## T-complex protein 11-like protein 1 (TCP11L1) in Homo sapiens

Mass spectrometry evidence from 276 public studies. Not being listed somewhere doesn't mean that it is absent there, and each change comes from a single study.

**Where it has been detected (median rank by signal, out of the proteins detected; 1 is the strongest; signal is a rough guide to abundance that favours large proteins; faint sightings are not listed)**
- skull: no. 700 of 4200 (2 studies, 510 to 890)
- vertebra: no. 1100 of 5700 (1 study)
- HEK293 Flp-In cells: no. 1300 of 8400 (1 study)
- placenta barrier model: no. 1200 of 7000 (1 study)
- pancreatic cancer cells: no. 1400 of 6300 (1 study)
- NCI-H1568 cells: no. 1700 of 7200 (1 study)
- coronary artery smooth muscle cells: no. 1400 of 3800 (1 study)
- OECM-1 cells: no. 1900 of 6700 (1 study)
- premotor cortex: no. 1400 of 3700 (1 study)
- hTERT RPE-1 cells: no. 2300 of 7800 (2 studies, 1700 to 2800)
- pelvis: no. 2000 of 5400 (1 study)
- THP-1 macrophages (Homo sapiens with Vaccinia virus): no. 2300 of 7200 (1 study)
- U2OS cells: no. 2400 of 7000 (10 studies, middle half 2200 to 3300)
- temporal cortex: no. 2000 of 4800 (2 studies, 1700 to 2400)
- trigeminal ganglion: no. 1400 of 2300 (1 study)
- articular chondrocytes: no. 2600 of 7200 (1 study)
- A549-hACE2 cells: no. 2500 of 6700 (1 study)
- head and neck squamous cell carcinoma tumor: no. 2900 of 9200 (1 study)
- A549-hACE2 cells (Homo sapiens with Severe acute respiratory syndrome coronavirus 2): no. 2500 of 6700 (1 study)
- amnion: no. 1400 of 2100 (1 study)
- hESC-derived organoids: no. 2700 of 7200 (1 study)
- iPSC-derived neurons: no. 2900 of 8100 (3 studies, 2700 to 5500)
- ERα-CALUX cells: no. 2200 of 4700 (1 study)
- vertebra bone marrow: no. 2400 of 5400 (1 study)
- prefrontal cortex: no. 3000 of 8500 (1 study)
- A-498 cells: no. 2900 of 7400 (1 study)
- LM2 cells: no. 2900 of 7400 (1 study)
- MRC-5 cells: no. 2700 of 5900 (1 study)
- BLM cells: no. 3100 of 7700 (1 study)
- NB1 cells: no. 3200 of 8300 (2 studies, 3200 to 3300)
- mesangial cells: no. 2900 of 6800 (1 study)
- cholangiocytes: no. 3100 of 7500 (1 study)
- induced neurons: no. 3100 of 7600 (3 studies, 2100 to 3700)
- MRC-5 cells (Homo sapiens with Simian adenovirus Y25 with Severe acute respiratory syndrome coronavirus 2): no. 2800 of 5900 (1 study)
- myoblasts (Homo sapiens with Zika virus): no. 2100 of 3300 (1 study)
- iPSC-derived midbrain progenitor cells: no. 3000 of 6700 (1 study)
- myoblasts: no. 2100 of 3400 (1 study)
- A375 cells: no. 3300 of 8000 (5 studies, 3000 to 4800)
- lymphoma cell lines: no. 3600 of 9100 (1 study)
- dermal fibroblasts: no. 2900 of 5800 (5 studies, 860 to 3600)
- iPSC-derived microglia: no. 3000 of 6500 (1 study)
- NCI-H1975 cells: no. 3300 of 7900 (1 study)
- fibroblasts (Homo sapiens with Murine respirovirus): no. 3200 of 7300 (1 study)
- skull bone marrow: no. 2500 of 4300 (1 study)
- bone marrow mesenchymal stromal cells: no. 2900 of 5800 (1 study)
- entorhinal cortex: no. 2600 of 4800 (1 study)
- lentoid bodies: no. 3500 of 8700 (1 study)
- frontal cortex: no. 2300 of 3500 (2 studies)
- ARPE-19 cells: no. 3200 of 6600 (2 studies, 2500 to 3800)
- cerebral cortex: no. 2900 of 5500 (2 studies)
- embryoid bodies: no. 3800 of 9000 (1 study)
- A673 cells: no. 3100 of 5900 (2 studies, 2400 to 3700)
- aortic smooth muscle cells: no. 2900 of 5300 (1 study)
- HUVEC: no. 3700 of 8500 (3 studies, 2900 to 4800)
- HFFF-TERT fibroblasts (Homo sapiens with Vaccinia virus): no. 3400 of 6900 (2 studies, 2500 to 4200)
- synovial fibroblasts: no. 3100 of 6000 (1 study)
- colorectal tumor: no. 4000 of 10000 (1 study)
- pancreatic stellate cells: no. 2600 of 4200 (1 study)
- fibroblasts: no. 3100 of 6000 (2 studies, 3100 to 3200)
- temporal lobe: no. 2500 of 3800 (1 study)
- glioblastoma cells: no. 3800 of 8700 (2 studies, 3100 to 4500)
- HFFF-TERT fibroblasts: no. 3400 of 6900 (2 studies, 2500 to 4300)
- HEK293A cells: no. 2700 of 4400 (1 study)
- pelvis bone marrow: no. 3100 of 5500 (1 study)
- skin fibroblasts: no. 3100 of 5700 (3 studies, 2100 to 3700)
- dental pulp stem cells: no. 2800 of 4400 (1 study)
- SaOS-2 cells: no. 3500 of 7000 (1 study)
- hippocampus: no. 3000 of 5000 (2 studies, 2600 to 3300)
- occipital cortex: no. 2600 of 3800 (1 study)
- mature monocyte-derived dendritic cells (Homo sapiens with human herpesvirus 2): no. 2600 of 3800 (1 study)
- blood outgrowth endothelial cells: no. 3800 of 8300 (1 study)
- BJ-5ta cells: no. 3400 of 6400 (1 study)
- myotubes: no. 2900 of 4800 (1 study)
- cancer-associated fibroblasts: no. 3500 of 6700 (2 studies, 3200 to 3800)
- iPSC-derived dopaminergic neurons: no. 4000 of 8800 (1 study)
- perirhinal cortex: no. 3000 of 4900 (1 study)
- HaCaT cells: no. 4100 of 9000 (2 studies, 3700 to 4500)
- A549 cells: no. 3700 of 7300 (17 studies, middle half 2900 to 4100)
- substantia nigra: no. 3100 of 5000 (2 studies)
- brain: no. 3100 of 5100 (3 studies, 2600 to 3800)
- bronchial epithelial cells: no. 3200 of 5500 (1 study)
- PC-3 cells: no. 4100 of 9000 (1 study)
- white matter: no. 3600 of 6900 (1 study)
- COR-L24 cells: no. 4000 of 8500 (1 study)
- bronchial epithelial cells (Homo sapiens with Severe acute respiratory syndrome coronavirus 2): no. 3200 of 5400 (1 study)
- lung endothelial cells: no. 4100 of 8500 (1 study)
- NCI-H292 cells: no. 3400 of 6000 (1 study)
- CA1 region of hippocampus: no. 3200 of 5300 (1 study)
- A549 cells (Homo sapiens with Severe acute respiratory syndrome coronavirus 2): no. 3400 of 6000 (2 studies, 3100 to 3800)
- Jurkat cells: no. 3900 of 7500 (9 studies, middle half 3700 to 4200)
- SH-SY5Y cells: no. 4000 of 8000 (10 studies, middle half 3600 to 5100)
- endothelial colony forming cells: no. 4100 of 8300 (1 study)
- kidney endothelial cells: no. 4200 of 8500 (1 study)
- liver endothelial cells: no. 4200 of 8400 (1 study)
- bronchial epithelial cells (Homo sapiens with Severe acute respiratory syndrome-related coronavirus): no. 3300 of 5400 (1 study)
- SK-MEL-147 cells: no. 4100 of 8000 (1 study)
- SW480 cells: no. 4300 of 8500 (3 studies, 3600 to 5000)
- OPM-2 cells: no. 4200 of 8100 (1 study)
- glioma stem cells: no. 4300 of 8500 (2 studies, 3900 to 4700)
- urothelial cells: no. 4000 of 7500 (1 study)
- cardiac endothelial cells: no. 4300 of 8400 (1 study)
- NCI-H660 cells: no. 4600 of 9500 (1 study)
- LP-1 cells: no. 4200 of 8100 (1 study)
- iPSC-derived neuronal cells: no. 4100 of 7600 (1 study)
- granulosa cells: no. 3600 of 5700 (1 study)
- TIG-3 cells: no. 3800 of 6700 (1 study)
- A549-ACE2 cells (Homo sapiens with Severe acute respiratory syndrome coronavirus 2): no. 3800 of 6300 (1 study)
- HFF-1 cells: no. 4000 of 7200 (2 studies, 3700 to 4300)
- melanoma cells: no. 4100 of 7400 (1 study)
- LPS141 cells: no. 4300 of 8200 (1 study)
- HAP1 cells: no. 4200 of 7600 (3 studies, 1000 to 6200)
- 1BR3-hTERT cells: no. 4100 of 7400 (1 study)
- midbrain organoids: no. 3800 of 6300 (1 study)
- MEG-01 cells: no. 4100 of 7400 (1 study)
- brain microvascular endothelial cells: no. 3800 of 6300 (2 studies, 2700 to 5000)
- Caco-2 cells: no. 3700 of 6000 (2 studies, 3300 to 4200)
- brain endothelial cells: no. 4500 of 8500 (1 study)
- cultured adipocytes: no. 3700 of 6000 (1 study)
- urothelial cells (Homo sapiens with BK polyomavirus): no. 4200 of 7500 (1 study)
- fibroblasts (Homo sapiens with human cytomegalovirus): no. 3900 of 6600 (1 study)
- 1321N1 cells: no. 5000 of 11000 (1 study)
- KCNR cells: no. 4500 of 8700 (1 study)
- MM.1S cells: no. 4100 of 7000 (3 studies, 3700 to 4300)
- HEK293T cells: no. 4400 of 8100 (9 studies, middle half 2800 to 4900)
- skin organoid epidermis: no. 4100 of 7100 (1 study)
- SK-N-BE(2) cells: no. 4000 of 6600 (2 studies, 3800 to 4100)
- PANC-1 cells: no. 4500 of 8500 (2 studies, 4300 to 4800)
- LNCaP cells: no. 4700 of 8800 (1 study)
- K029A cells: no. 3900 of 6300 (1 study)
- kidney tubular epithelial cells: no. 4800 of 9200 (1 study)
- A2780 cells: no. 4300 of 7600 (2 studies, 4000 to 4600)
- organotypic epidermis: no. 4100 of 6700 (1 study)
- mesenchymal stem cells: no. 3900 of 6300 (1 study)
- A549-ACE2 cells: no. 4000 of 6300 (1 study)
- embryonic stem cells: no. 4800 of 9300 (2 studies, 3900 to 5800)
- peripheral blood mononuclear cells: no. 4100 of 6600 (1 study)
- MCF10A cells: no. 4600 of 8400 (2 studies, 4500 to 4700)
- bone marrow mesenchymal stem cells: no. 3800 of 5500 (2 studies, 2600 to 4900)
- iPSC-derived macrophages: no. 4300 of 7200 (2 studies, 3200 to 5400)
- RKO cells: no. 4100 of 6500 (2 studies, 4000 to 4200)
- IMR-90 cells: no. 4400 of 7500 (1 study)
- Mast97 cells: no. 4800 of 8700 (1 study)
- GAMG cells: no. 4300 of 7000 (2 studies, 3900 to 4600)
- kidney: no. 4100 of 6400 (1 study)
- GSC456 glioblastoma stem cells: no. 4300 of 7000 (1 study)
- cortical organoids: no. 4100 of 6100 (1 study)
- monocyte-derived macrophages: no. 4000 of 5800 (1 study)
- cancer cell lines: no. 4200 of 6600 (1 study)
- EA.hy926 cells: no. 4600 of 7900 (2 studies, 4100 to 5200)
- aortic endothelial cells: no. 4800 of 8600 (1 study)
- A549 cells (Homo sapiens with Human adenovirus C serotype 5): no. 3900 of 5600 (1 study)
- differentiated neural progenitor cells: no. 4100 of 5900 (1 study)
- MDA-MB-231 cells: no. 5100 of 9300 (3 studies, 4800 to 5500)
- NCI-H929 cells: no. 5000 of 8500 (1 study)
- K562 cells: no. 4900 of 8100 (3 studies, 4500 to 5500)
- cervical squamous cell carcinoma cells: no. 4300 of 6300 (1 study)
- SK-MEL-2 cells: no. 4900 of 8000 (1 study)
- HEK293 cells: no. 4900 of 8200 (12 studies, middle half 4500 to 5300)
- MAST109 cells: no. 5100 of 8700 (1 study)
- HepG2 cells: no. 5000 of 8200 (3 studies, 4100 to 5300)
- iPSC-derived cardiomyocytes: no. 5200 of 8800 (2 studies, 3200 to 7100)
- HMC3 cells: no. 5000 of 8200 (1 study)
- TEX cells: no. 4600 of 6800 (1 study)
- MDA-MB-468 cells: no. 5800 of 11000 (1 study)
- liver sinusoidal endothelial cells: no. 4600 of 6800 (1 study)
- WM239A cells: no. 4700 of 7100 (1 study)
- U-87 MG cells: no. 5000 of 7900 (2 studies, 4300 to 5600)
- umbilical vein endothelial cells: no. 4500 of 6500 (1 study)
- SK-MEL-28 cells: no. 5800 of 11000 (1 study)
- HT-29 cells: no. 5100 of 8300 (2 studies, 4800 to 5500)
- HFFF-TERT fibroblasts (Homo sapiens with Human betaherpesvirus 5): no. 4700 of 7000 (2 studies, 4100 to 5300)
- trophectoderm-like cells: no. 5200 of 8600 (1 study)
- MCF7 cells: no. 5100 of 8300 (1 study)
- A549 cells (Homo sapiens with Influenza A virus): no. 5300 of 8800 (2 studies, 4900 to 5700)
- QBI-293 cells: no. 4800 of 7000 (1 study)
- Flp-In 293 cells: no. 5000 of 7700 (1 study)
- NALM-6 cells: no. 5200 of 8100 (1 study)
- osteoblasts: no. 4800 of 7100 (1 study)
- Ewing sarcoma cells: no. 4900 of 7300 (1 study)
- 22Rv1 cells: no. 4900 of 7300 (1 study)
- HCT116 cells: no. 5100 of 7800 (2 studies, 4400 to 5800)
- microglia: no. 4900 of 7200 (1 study)
- Flp-In T-REx 293 cells: no. 5300 of 8300 (1 study)
- foreskin fibroblasts: no. 5000 of 7200 (1 study)
- D283 Med cells: no. 5700 of 9600 (1 study)
- BT-549 cells: no. 5100 of 7500 (1 study)
- NCI-H2030 cells: no. 5200 of 7900 (1 study)
- OV81.2 cells: no. 5000 of 7200 (1 study)
- mobilized peripheral blood CD34+ cells: no. 5400 of 8300 (1 study)
- induced pluripotent stem cells: no. 5300 of 7900 (4 studies, 4800 to 5400)
- medulloblastoma: no. 5200 of 7700 (2 studies, 4900 to 5500)
- ovarian tumor: no. 5700 of 8900 (1 study)
- leukemic stem/progenitor cells: no. 5400 of 7800 (1 study)
- MEL202 R625G-DEG cells: no. 5400 of 7900 (1 study)
- HT-1080 cells: no. 5700 of 8500 (2 studies, 5300 to 6000)
- medulloblastoma tumor: no. 5600 of 8300 (1 study)
- JJN-3 cells: no. 5800 of 8400 (1 study)

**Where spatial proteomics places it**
- cytosol: U2OS cells, iNeurons, CFBE41o- cells, A549 cells

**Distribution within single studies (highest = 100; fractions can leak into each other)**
- SK-BR-3 cells 100, HCC1569 cells 71, HCC1954 cells 45, BT-549 cells 41, down to HCC70 cells 30
- SUM149PT cells 100, BT-20 cells 73, HCC1143 cells 60, MDA-MB-157 cells 57, down to MCF7 cells 30
- SUM185PE cells 100, MDA-MB-468 cells 81, HCC1599 cells 80, MDA-MB-231 cells 58, down to MDA-MB-453 cells 40
- foreskin fibroblasts 100, embryoid bodies 58, embryonic stem cells 54
- foreskin fibroblasts 100, embryoid bodies 61, embryonic stem cells 45
- SK-MEL-1 cells 100, A375 cells 45, G-361 cells 35, RPMI-7951 cells 31, down to SH-4 cells 27
- COR-L24 cells 100, TT cells 25, KYSE-270 cells 3
- skull 100, vertebra 77, pelvis 43
- U2OS cells 100, RPE1 cells 52, HEK293T cells 40, HCT116 cells 19
- SNU-182 cells 100, HLF cells 60, HLE cells 44, SNU-387 cells 43, down to Huh7 cells 9
- BLM cells 100, NCI-H1975 cells 93, Jurkat cells 62, SK-MEL-147 cells 58, down to A431 cells 16
- SNU-182 cells 100, HLF cells 60, HLE cells 44, SNU-387 cells 42, down to Huh7 cells 9
- fractions of neural stem cells: cytosol 100, whole 82, nucleus 33

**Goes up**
- gefitinib (48 h) vs untreated, both with control siRNA [human A431 epidermoid carcinoma cells]: 1.3× (n=3)
- bleomycin (60 ug/mL, 72 h) vs DMSO control [human A549 lung adenocarcinoma cells]: 2× (n=5)
- cisplatin vs dimethylformamide vehicle [human A549 lung carcinoma cells]: 1.9× (n=5)
- EBV infection (4 days) vs uninfected [primary B cells isolated from human peripheral blood and cultured]: 1.5× (n=3)
- EBV infection (7 days) vs uninfected [primary B cells isolated from human peripheral blood and cultured]: 1.5× (n=3)
- cortical organoids (IDMA medium) vs undifferentiated iPSCs [10-week cortical organoids differentiated from human induced pluripotent stem cells vs human induced pluripotent stem cells (UCLiOO017-A-1 line)]: quantified only in IDMA organoid (n=3)
- cortical organoids (BrainPhys medium) vs undifferentiated iPSCs [10-week cortical organoids differentiated from human induced pluripotent stem cells vs human induced pluripotent stem cells (UCLiOO017-A-1 line)]: quantified only in BrainPhys organoid (n=3)
- covalent PIN1 inhibitor CL71 vs DMSO [cultured human cells]: 1.3× (n=2)
- embryoid body differentiation vs undifferentiated stem cells [embryoid bodies differentiated from human HS980 embryonic stem cells vs human HS980 embryonic stem cells]: 1.4× (n=3)
- gefitinib-resistant HCC827/GR vs parental HCC827 [human HCC827 lung adenocarcinoma cells]: 1.7× (n=3)
- chronic heat stress 39 °C for 4 days vs 37 °C, wild type [human HEK293T cells]: 1.6× (n=3)
- chronic heat stress 39 °C for 4 days vs 37 °C, Hsp90α knockout [human HEK293T cells]: 2.4× (n=3)
- chronic heat stress 39 °C for 4 days vs 37 °C, Hsp90β knockout [human HEK293T cells]: 2.4× (n=3)
- ionizing radiation-induced senescence vs proliferating cells [human hTERT RPE-1 retinal pigment epithelial cells]: 1.8× (n=4)
- Ngn2-induced neurons (18 days) vs hiPSCs [human hiPSC-derived Ngn2-induced neurons vs human hiPSCs]: 3.6× (n=2)
- day 2 vs day 0 of neuronal differentiation [H9 human embryonic stem cells differentiating into induced neurons by NGN2 induction]: 1.4× (n=2)
- day 4 vs day 0 of neuronal differentiation [H9 human embryonic stem cells differentiating into induced neurons by NGN2 induction]: 1.8× (n=2)
- day 6 vs day 0 of neuronal differentiation [H9 human embryonic stem cells differentiating into induced neurons by NGN2 induction]: 1.8× (n=2)
- day 8 vs day 0 of neuronal differentiation [H9 human embryonic stem cells differentiating into induced neurons by NGN2 induction]: 3.2× (n=2); this study has 2 more such comparisons
- day 7 of neuronal induction vs undifferentiated iPSCs [human iPSC-derived cells carrying doxycycline-inducible NGN2, cultured feeder-free]: 6.9× (n=3)
- day 14 of neuronal induction vs undifferentiated iPSCs [human iPSC-derived cells carrying doxycycline-inducible NGN2, cultured feeder-free]: 7.2× (n=3)
- day 17 of differentiation vs day 0 [human induced pluripotent stem cells differentiated into keratinocytes in culture]: 2.6× (n=5)
- day 7 of neuronal differentiation vs undifferentiated iPSCs [human KOLF2.1J iPSCs differentiated into neurons in culture]: 2.5× (n=5)
- day 10 of neuronal differentiation vs undifferentiated iPSCs [human KOLF2.1J iPSCs differentiated into neurons in culture]: 4.1× (n=5)
- day 14 of neuronal differentiation vs undifferentiated iPSCs [human KOLF2.1J iPSCs differentiated into neurons in culture]: 4.3× (n=5)
- day 21 of neuronal differentiation vs undifferentiated iPSCs [human KOLF2.1J iPSCs differentiated into neurons in culture]: 4.6× (n=5)
- day 28 of neuronal differentiation vs undifferentiated iPSCs [human KOLF2.1J iPSCs differentiated into neurons in culture]: 2.8× (n=5)
- day 4 of differentiation vs day 0 iPSCs [human Ff-I01 iPSCs differentiated into hepatocyte-like cells in 2D culture]: 1.6× (n=2)
- day 21 of differentiation vs day 0 iPSCs [human Ff-I01 iPSCs differentiated into hepatocyte-like cells in 2D culture]: 1.6× (n=3)
- chronic BRAF-inhibitor resistant vs parental, both DMSO-treated [human K029A melanoma cells]: 1.5× (n=3)
- 10 nM R1881 vs ethanol vehicle [human LNCaP cells grown in charcoal-stripped serum medium]: 1.7× (n=3)
- day 15 of differentiation vs day 0, wild type [human LUHMES cells differentiated towards neurons in culture]: 3.8× (n=3)
- tamoxifen-resistant (TAMR) vs parental, both serum-starved and unstimulated [human MCF7 breast cancer cells]: 3.4× (n=3)
- long-term estrogen-deprived (LTED) cells in their own estrogen-free medium vs parental cells in normal medium [human MCF7 breast cancer cells]: 1.7× (n=3)
- tamoxifen-resistant (TAMR) cells with 4-hydroxytamoxifen vs parental cells in normal medium [human MCF7 breast cancer cells]: 2.9× (n=3)
- palbociclib (7 days) vs DMSO, in serum-containing medium [human MDA-MB-231 breast cancer cells]: 1.5× (n=2)
- palbociclib (7 days) vs DMSO, serum-free medium for the last 24 h [human MDA-MB-231 breast cancer cells]: 1.5× (n=3)
- DOT1L inhibitor plus EZH2 inhibitor vs DMSO [human OCI-Ly8 diffuse large B cell lymphoma cells]: 1.6× (n=4)
- wheldone (1 µM, 24 h) vs DMSO [human OV231 ovarian cancer cells]: 1.5× (n=3)
- doxycycline-induced EWSR1-FLI1 knockdown vs untreated [human RD-ES Ewing sarcoma cells with doxycycline-inducible EWSR1-FLI1 shRNA]: 1.8× (n=3)
- CTCF degradation by IAA (48 h) vs untreated [human SEM B-cell acute lymphoblastic leukemia cells carrying an auxin-inducible degron on CTCF]: 1.3× (n=3)
- differentiated vs undifferentiated, wild type [human SH-SY5Y neuroblastoma cells]: 2.6× (n=3)
- 500 nM decitabine vs untreated [human SKOV3-IP1 ovarian cancer cells]: 2.7× (n=3)
- 2% DMSO vs N2B27 medium without DMSO [human naive pluripotent stem cells differentiated in 2D culture toward trophectoderm]: 1.9×
- CPSF6 knockdown vs non-silencing control, both at 37 °C [human U-2 OS osteosarcoma cells]: 1.9× (n=4)
- CPSF6 knockdown vs non-silencing control, both at 32 °C [human U-2 OS osteosarcoma cells]: 1.5× (n=4)
- CPSF6 knockdown vs non-silencing control, both at 39 °C [human U-2 OS osteosarcoma cells]: 2.1× (n=4)

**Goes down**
- 22Rv1 prostate cancer cells vs benign RWPE-1 cells, both in MEM [human 22Rv1 prostate cancer cells vs human RWPE-1 benign prostate epithelial cells]: 2.6× (n=3)
- 5 µM FRB44 vs untreated [patient-derived GNS166 glioma stem cells cultured as adherent neural stem cell cultures]: 1.5× (n=4)
- MG132 vs DMSO in cysteine-free medium [human HEK293T cells]: 1.5× (n=4)
- PNPLA3-I148M vs wild-type PNPLA3 [human Hep3B hepatoma cells with endogenous PNPLA3 (HiBiT-tagged)]: 1.4× (n=8)
- PNPLA3-I148M vs wild-type PNPLA3, both treated with oleic acid for 16 h [human Hep3B hepatoma cells with endogenous PNPLA3 (HiBiT-tagged)]: 1.5× (n=8)
- acetaminophen vs DMSO vehicle [human HepG2 hepatoma cells]: 1.8× (n=3)
- HCMV infection (72 h) vs mock, in wild-type cells [human HFF-1 foreskin fibroblasts]: 1.8× (n=4)
- narciclasine (24 h) vs DMSO [human HMC3 microglial cells]: 1.7× (n=3)
- Torin2 (24 h) vs DMSO [human HMC3 microglial cells]: 1.7× (n=3)
- iPSC 201B7 vs parental dermal fibroblasts [human induced pluripotent stem cells 201B7 vs human dermal fibroblasts HDF1388 in culture]: 6.1× (n=3)
- differentiation day 2 (48 h) vs proliferating myoblasts (day -1) [immortalized human KM155C25 skeletal muscle satellite cells]: 1.3× (n=3)
- differentiation day 3 (72 h) vs proliferating myoblasts (day -1) [immortalized human KM155C25 skeletal muscle satellite cells]: 1.4× (n=3)
- differentiation day 4 (96 h) vs proliferating myoblasts (day -1) [immortalized human KM155C25 skeletal muscle satellite cells]: 1.4× (n=3)
- LNCaP prostate cancer cells vs benign RWPE-1 cells, both in MEM [human LNCaP prostate cancer cells vs human RWPE-1 benign prostate epithelial cells]: 4.6× (n=3)
- day 10 vs day 1 of differentiation, without IGF1 [primary human myotubes differentiated in culture from skeletal muscle myoblasts in serum-free medium]: 2.3× (n=4)
- day 10 vs day 1 of differentiation, with IGF1 [primary human myotubes differentiated in culture from skeletal muscle myoblasts in serum-free medium]: 2.6× (n=4)
- PC3 prostate cancer cells vs benign RWPE-1 cells, both in MEM [human PC3 prostate cancer cells vs human RWPE-1 benign prostate epithelial cells]: 2.3× (n=3)
- 10 µM TBBPS vs DMSO (4 days) [in vitro differentiated human SGBS adipocytes]: 1.6× (n=4)
- rosiglitazone vs DMSO (8 days) [in vitro differentiated human SGBS adipocytes]: 1.7× (n=3)
- MZ1-resistant vs parental [human SUM159 breast cancer cells]: 1.5× (n=4)
- temozolomide for 6 days vs untreated [human U251 glioblastoma cells under continuous temozolomide treatment]: 2.2× (n=5)

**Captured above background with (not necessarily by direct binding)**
- RPN11-tag pull-down vs untagged wild-type control, both crosslinked [streptavidin pull-downs from human HCT116 cells]: quantified only in RPN11 bait (n=2)
- SH-SZT2 pull-down (starved) vs SH-GFP pull-down [anti-Strep pull-downs from human HEK293 Flp-In T-REx cells inducibly expressing SH-tagged bait]: 18× (n=6)
- GFP-WDR34 wild type pull-down vs GFP alone [GFP-trap pull-downs from human RPE1 WDR34-knockout cells stably expressing GFP-tagged proteins, after DSP cross-linking]: 2.2× (n=3)
- GFP-VPS4a pull-down vs GFP control pull-down [anti-GFP pull-downs from human U2OS cells]: quantified only in VPS4a bait (n=3)

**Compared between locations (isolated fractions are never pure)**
- foreskin fibroblasts vs H9 embryonic stem cells [Homo sapiens]: 1.8× higher (n=3)
- foreskin fibroblasts vs HS980 embryonic stem cells [Homo sapiens]: 2.2× higher (n=3)
- HLE cells vs PH5CH hepatocytes [Homo sapiens]: 1.6× higher (n=3)
- 100,000 g pellet vs 10,000 g pellet [extracellular vesicles from conditioned medium of human Jurkat cells]: 1.9× lower (n=3)
- nucleus vs whole cell input [human neural stem cells]: 2.3× lower (n=4)
- nucleus vs cytosol [human neural stem cells]: 2.9× lower (n=4)
- skull vs pelvis [Homo sapiens]: 2.3× higher (n=15)

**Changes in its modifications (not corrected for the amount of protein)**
- S55 phosphorylation (Q9NUJ3): MRTX1257 (72 h) vs DMSO [human NCI-H358 lung cancer cells]: 1.8× higher (n=4)
- S55 phosphorylation (Q9NUJ3): MRTX1257 (24 h) vs DMSO [human SW837 colorectal cancer cells]: 1.4× higher (n=4)
- S56 phosphorylation (Q9NUJ3): SCF (30 min) vs untreated [human skin-derived mast cells cultured from skin]: quantified only in SCF 30 min (n=3)
- S56 phosphorylation (Q9NUJ3): SCF (30 min) vs untreated [human skin-derived mast cells cultured from foreskin tissue]: quantified only in SCF 30 min (n=3)